Trafficking protein particle complex subunit 1 (Trappc1) in Mus musculus

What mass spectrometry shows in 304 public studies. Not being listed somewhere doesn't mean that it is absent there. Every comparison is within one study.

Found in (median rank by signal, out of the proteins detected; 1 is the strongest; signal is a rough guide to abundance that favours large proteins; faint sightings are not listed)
primary neurons	#680 of 9200 (1 study)
bone marrow inflammatory monocytes	#1300 of 6700 (1 study)
γδT17 cells	#1300 of 6100 (1 study)
intestinal crypts	#1100 of 4100 (1 study)
nucleus accumbens	#1300 of 5400 (1 study)
late 2-cell embryo	#1400 of 5200 (2 studies, 1300 to 1400)
late 1-cell embryo	#1500 of 5200 (2 studies, 1400 to 1700)
MII oocytes	#1600 of 5200 (2 studies, 1400 to 1700)
adipose tissue	#1800 of 6500 (1 study)
spinal cord stem cell cultures	#2000 of 7700 (1 study)
midbrain	#1700 of 5100 (1 study)
gonadal adipose tissue	#2000 of 6400 (1 study)
cerebellum	#1900 of 6000 (7 studies, 440 to 3900)
cultured microglia	#2200 of 7000 (1 study)
peritoneal macrophages	#2100 of 6800 (1 study)
epididymal white adipose tissue	#2200 of 6200 (3 studies, 2000 to 2900)
subcutaneous adipose tissue	#2200 of 6200 (2 studies, 2000 to 2400)
subcutaneous white adipose tissue	#2200 of 6100 (3 studies, 1600 to 2600)
splenic red pulp macrophages	#2200 of 6400 (1 study)
visceral adipose tissue	#2200 of 6400 (2 studies, 2200 to 2300)
bone marrow-derived macrophages	#2200 of 6200 (7 studies, 1600 to 4200)
hippocampal neurons	#2400 of 7300 (2 studies, 2100 to 2800)
C2C12 myotubes	#1700 of 3700 (2 studies, 1100 to 2400)
astrocytes	#2400 of 6800 (2 studies, 660 to 4200)
lens fiber cells	#1400 of 2300 (1 study)
gonadal white adipocytes	#2600 of 7600 (1 study)
round spermatids	#2300 of 6100 (2 studies, 2100 to 2600)
T cells	#2600 of 7400 (1 study)
brain endothelial cells	#2400 of 6400 (2 studies, 2300 to 2600)
spinal cord macrophages	#2800 of 8400 (1 study)
neuroblastoma tumor	#2800 of 8200 (2 studies, 2600 to 3000)
large intestine	#2700 of 7300 (1 study)
hypothalamus	#2600 of 6700 (4 studies, 2000 to 3700)
retina	#2400 of 5400 (6 studies, 1900 to 3300)
testis	#2900 of 7800 (4 studies, 2600 to 5000)
liver sinusoidal endothelial cells	#2700 of 6500 (1 study)
cultured hippocampal neurons	#2200 of 4400 (1 study)
J774A.1 cells	#2600 of 5900 (1 study)
alveolar macrophages	#2200 of 4000 (1 study)
corpus callosum	#2400 of 5100 (2 studies, 1900 to 3000)
CD4+ T cells	#2900 of 7100 (7 studies, 2600 to 4700)
brain	#2600 of 5900 (27 studies, middle half 2300 to 3100)
cortical neurons	#2600 of 5400 (4 studies, 1500 to 3300)
brown adipose tissue	#2500 of 5300 (6 studies, 2100 to 2700)
oocytes	#2400 of 4700 (2 studies, 1900 to 3000)
preosteoclasts	#2700 of 5600 (1 study)
hippocampus	#2600 of 5500 (21 studies, middle half 2200 to 3000)
lung	#3000 of 7000 (9 studies, middle half 2000 to 4000)
thymus	#3200 of 7900 (2 studies, 3100 to 3300)
lens	#2000 of 3100 (2 studies, 1800 to 2100)
RAW264.7 cells	#2700 of 5500 (2 studies, 2200 to 3100)
glomeruli	#3600 of 9700 (1 study)
calvarial osteoblasts	#2500 of 4800 (1 study)
CD8+ T cells	#3100 of 7100 (6 studies, 2700 to 4900)
small intestine	#3100 of 6900 (1 study)
right ventricle	#2600 of 4800 (2 studies, 2200 to 3000)
cerebral cortex	#3000 of 6300 (11 studies, middle half 2100 to 3300)
kidney	#3000 of 6600 (11 studies, middle half 2800 to 3500)
BMA3.1A7 cells	#2800 of 5500 (1 study)
quadriceps muscle	#2400 of 4000 (1 study)
BV-2 cells	#3400 of 8100 (1 study)
mIMCD3 cells	#2800 of 5400 (1 study)
C2C12 cells	#3300 of 7200 (1 study)
mini-oocytes	#3000 of 6000 (1 study)
NSC-34 cells	#3100 of 6300 (1 study)
immortalized bone marrow-derived macrophages	#3100 of 6300 (1 study)
microglia	#3100 of 6300 (7 studies, 1800 to 4700)
hematopoietic progenitor cells	#3200 of 6600 (1 study)
soleus muscle	#2800 of 4800 (3 studies, 2700 to 3000)
kidney glomerulus	#3800 of 8800 (1 study)
nucleus pulposus	#2700 of 4300 (1 study)
cardiomyocytes	#3100 of 5800 (2 studies, 2000 to 4200)
stomach	#3600 of 7700 (3 studies, 2600 to 4900)
colon	#3700 of 8200 (4 studies, 2900 to 5100)
spermatocytes	#3400 of 7000 (1 study)
GT1-7 cells	#2500 of 3700 (1 study)
bEnd.3 cells	#3000 of 5300 (2 studies, 2400 to 3700)
cortical astrocytes	#3300 of 6500 (1 study)
activated B cells	#3700 of 7800 (2 studies, 3200 to 4200)
IMG microglial cells	#3700 of 7700 (2 studies, 3400 to 3900)
thoracic aorta	#3700 of 7900 (1 study)
spleen	#3800 of 8200 (6 studies, 2900 to 4700)
NIH-3T3 cells	#3100 of 5500 (2 studies, 2100 to 4100)
full-grown oocytes	#2700 of 4200 (1 study)
pancreas	#3700 of 7400 (2 studies, 2800 to 4500)
N9 microglia	#3400 of 6300 (1 study)
pancreatic islets	#3900 of 8400 (3 studies, 2300 to 3900)
tenocytes	#3400 of 6200 (1 study)
Neuro-2a cells	#3600 of 7200 (2 studies, 2300 to 5000)
prefrontal cortex	#3000 of 5100 (1 study)
neural retina	#3400 of 6200 (2 studies, 3300 to 3500)
dorsal root ganglion	#4000 of 8800 (2 studies, 3700 to 4400)
heart	#3000 of 4900 (8 studies, middle half 2700 to 3100)
embryonic fibroblasts	#3600 of 6900 (10 studies, middle half 3400 to 4400)
jejunum	#3800 of 7600 (2 studies, 3700 to 3900)
liver-recruited macrophages	#3000 of 4600 (1 study)
olfactory bulb	#3200 of 5200 (2 studies, 2600 to 3800)
bone marrow	#3800 of 7600 (2 studies, 3700 to 3900)
small cell lung cancer cells	#3300 of 5700 (1 study)
embryonic stem cells	#3500 of 6400 (5 studies, 3200 to 4300)
sciatic nerve	#3700 of 7100 (2 studies, 3300 to 4200)
small intestine epithelium	#3100 of 4900 (1 study)
left ventricle	#3100 of 4800 (3 studies, 2000 to 3300)
paw skin	#3700 of 6900 (2 studies, 3200 to 4200)
cytotoxic T cells	#3600 of 6600 (5 studies, 3200 to 4200)
Th2 cells	#3800 of 7100 (1 study)
B cells	#3500 of 6000 (1 study)
gastric epithelial cells	#3000 of 4400 (1 study)
embryonic cerebral cortex	#3500 of 6200 (2 studies, 3500 to 3600)
liver	#3600 of 6200 (31 studies, middle half 3100 to 3900)
kidney tubules	#3500 of 6100 (2 studies, 3500 to 3600)
MEF cells	#3300 of 5100 (1 study)
blood myeloid cells	#3600 of 6000 (1 study)
forebrain	#4000 of 7600 (1 study)
spleen B cells	#3600 of 5900 (2 studies)
cortex	#3800 of 6700 (1 study)
striatum	#3800 of 6500 (5 studies, 1600 to 4300)
anterior presomitic mesoderm	#4200 of 7500 (1 study)
MutuDC cells	#3900 of 6400 (1 study)
pancreatic cancer cells	#4200 of 7100 (1 study)
cardiac outflow tract	#3900 of 6200 (1 study)
skeletal muscle	#4300 of 7500 (2 studies, 4000 to 4600)
ileum	#3900 of 6100 (1 study)
distal colon	#4000 of 6000 (1 study)
B16 cells	#3900 of 5600 (1 study)
thalamus	#4900 of 8800 (1 study)
primary myoblasts	#4000 of 6000 (1 study)
pluripotent stem cells	#4400 of 7000 (1 study)
posterior presomitic mesoderm	#4500 of 7400 (1 study)
podocytes	#4500 of 7400 (1 study)
ovary	#4600 of 7900 (1 study)
somites	#4500 of 7500 (1 study)
proximal colon	#4100 of 5900 (1 study)
intestinal epithelial cells	#4500 of 7300 (1 study)
MH22a cells	#4200 of 6300 (1 study)
intestine	#4800 of 7800 (2 studies, 4300 to 5200)
embryo head	#4700 of 7400 (1 study)
spermatogonia	#4700 of 7300 (1 study)
mast cells	#4500 of 6600 (1 study)
MIN6 cells	#5100 of 8300 (1 study)
lung fibroblasts	#4900 of 7100 (1 study)
B16-F10 cells	#5100 of 7400 (1 study)
fibroblasts	#5300 of 7900 (1 study)

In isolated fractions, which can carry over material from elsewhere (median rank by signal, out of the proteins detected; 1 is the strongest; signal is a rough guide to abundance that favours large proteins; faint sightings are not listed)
brain microvessels, microvascular fragments	#750 of 9100 (1 study)
hippocampus, synaptosomes	#1400 of 5000 (1 study)
cortical neuron soma, soma	#1700 of 5800 (1 study)
hippocampus, cytosol	#2200 of 7800 (1 study)
cerebral cortex, cytosol	#2300 of 8200 (1 study)

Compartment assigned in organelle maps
cytoplasm (UniProt gives Golgi and endoplasmic reticulum)	liver

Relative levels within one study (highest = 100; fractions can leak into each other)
8-cell embryo 100, late 2-cell embryo 98, late 1-cell embryo 97, MII oocytes 96, down to blastocyst 43
cultured microglia 100, microglia 37, BV-2 cells 37
brain 100, kidney 70, liver 53
gonadal adipose tissue 100, brain 95, kidney 90, subcutaneous white adipose tissue 88, down to spleen 35
dorsal spinal cord 100, dorsal root ganglion 81, paw skin 60, sciatic nerve 49
fractions of neural stem cells: cytosol 100, whole 65, nucleus 39

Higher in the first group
mTOR inhibitor (2 days) vs normal E4.5 — single pre-implantation mouse embryos — 1.7× (n=5)
GATA-2 -77 enhancer mutant vs wild type — FACS-sorted blood progenitor cells from mice — 2.8× (n=3)
30% caloric restriction vs ad libitum feeding, both with vehicle — kidney of adult male C57Bl6 mice — 1.5× (n=5)
ethanol vs untreated, in Bbs4 knockout cells — mouse kidney medullary (KM) cells — quantified only in Bbs4 KO EtOH (n=3)
hepatocyte Tsc1 knockout with RagA GTP vs wild type — livers of adult female mice after 24 h fasting — 1.5× (n=4)
hepatocyte-specific Atg7 knockout vs control — cytoplasmic fraction of livers from 3-month-old C57BL/6 mice — 1.6×
IgE, IL-4 and IL-33 vs untreated — cultured primary mouse mast cells — 1.5× (n=4)

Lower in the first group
FOXO inhibitor vs none, both under mTOR inhibitor for 5 days — single pre-implantation mouse embryos — 1.6× (n=4)
Clpp knockout vs control, both with non-targeting siRNA — immortalized mouse embryonic fibroblasts — quantified only in control (n=3)
Lonp1 siRNA knockdown (48 h) vs non-targeting siRNA — immortalized mouse embryonic fibroblasts — quantified only in control (n=3)
Clpp knockout plus Lonp1 knockdown vs control — immortalized mouse embryonic fibroblasts — quantified only in control (n=3)
120 h vs 0 h — mouse embryonic stem cell-derived gastruloids — quantified only in 0 h (n=3)
high-fat diet-induced obesity vs chow-fed control — inguinal white adipose tissue of adult male C57BL/6J mice — 1.6× (n=5)
IFN-γ and LPS (24 h) vs untreated — mouse RAW264.7 macrophage cell line — 2.7× (n=3, technical repeats)

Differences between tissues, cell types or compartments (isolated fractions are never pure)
brain capillary fraction vs whole brain lysate — Mus musculus — 1.7× lower (n=4)
isolated brain endothelial cells vs full brain tissue — Mus musculus — 1.7× lower (n=4)
kidney vs brain — Mus musculus — 1.4× lower (n=2)
liver vs brain — Mus musculus — 1.9× lower (n=2)
lung vs liver, ZT7 — Mus musculus nuclear extract — 1.9× higher (n=3)
nucleus vs cytosol — mouse neural stem cells — 2.6× lower (n=4)

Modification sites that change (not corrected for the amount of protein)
S132 phosphorylation (Q5NCF2): TrkC D240A;D242A knock-in vs wild type — cortex of 4-6 week-old mice — 1.4× lower (n=4)
S132 phosphorylation (Q5NCF2): long-acting glucagon analogue vs vehicle, wild type on high-fat diet — liver of mice — 2.5× higher (n=4)